## Bordetella pertussis lapB Lipopolysaccharide assembly protein B [Q7VZF7]

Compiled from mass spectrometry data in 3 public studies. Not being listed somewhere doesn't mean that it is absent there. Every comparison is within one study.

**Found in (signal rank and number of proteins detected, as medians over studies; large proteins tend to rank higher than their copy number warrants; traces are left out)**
cultured cells: #610 of 1900 (2 studies, 530 to 680)

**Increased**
iron-depleted vs iron-replete medium, wild type — Bordetella pertussis Tohama I cultured in Steiner-Scholte medium — 8.9× (n=4)
iron-depleted vs iron-replete medium, hfq mutant — Bordetella pertussis Tohama I cultured in Steiner-Scholte medium — 4.2× (n=4)

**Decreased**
hfq deletion vs wild type, both in iron-depleted medium — Bordetella pertussis Tohama I cultured in Steiner-Scholte medium — 1.7× (n=4)